# CL 14:0_18:2_18:2_18:2

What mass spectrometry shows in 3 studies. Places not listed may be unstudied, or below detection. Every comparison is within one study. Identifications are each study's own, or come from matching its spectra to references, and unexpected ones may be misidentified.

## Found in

* kidney (Mus musculus) — 2 studies
* brown adipose tissue (Mus musculus) — 1 study
* liver (Mus musculus) — 1 study
* skeletal muscle (Mus musculus) — 1 study

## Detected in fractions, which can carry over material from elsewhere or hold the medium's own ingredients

* heart, mitochondria (Mus musculus) — 1 study